**PDE331 (Expressed protein) in Arabidopsis thaliana**

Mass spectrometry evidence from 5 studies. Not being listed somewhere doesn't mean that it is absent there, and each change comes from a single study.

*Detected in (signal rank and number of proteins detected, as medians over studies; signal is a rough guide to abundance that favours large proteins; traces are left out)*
* whole plant | no. 2700 of 10000 (1 study)
* seedling | no. 2600 of 6300 (2 studies)
* seed | no. 5100 of 7800 (1 study)

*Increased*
* imbibed (48 h) vs after-ripened seeds, monosomal fraction — seeds of Arabidopsis thaliana accession Cvi-0 — 3.3-fold (n=3)
* Cvi-0 vs Col-0, imbibed seeds, polysomal fraction — seeds of Arabidopsis thaliana accession Cvi-0 vs seeds of Arabidopsis thaliana accession Col-0 — 3.5-fold (n=3)